== HRQ1, ATP-dependent helicase HRQ1, Saccharomyces cerevisiae ==

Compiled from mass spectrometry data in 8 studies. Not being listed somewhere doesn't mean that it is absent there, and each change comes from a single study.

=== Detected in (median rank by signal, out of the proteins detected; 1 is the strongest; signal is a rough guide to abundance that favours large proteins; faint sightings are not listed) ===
* cultured cells: no. 2900 of 4300 (7 studies, 110 to 3500)

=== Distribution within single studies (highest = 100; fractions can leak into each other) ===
* fractions of cultured cells: 78,000 g pellet 100, 12,000 g pellet 23, 1,000 g pellet 19, 3,000 g pellet 16, down to 6,000 g pellet 10

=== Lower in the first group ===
* Saccharomyces cerevisiae chemostat cultures at dilution rate 0.2 per hour; nitrogen limitation (C/N 50) vs carbon limitation: 1.3x (n=2)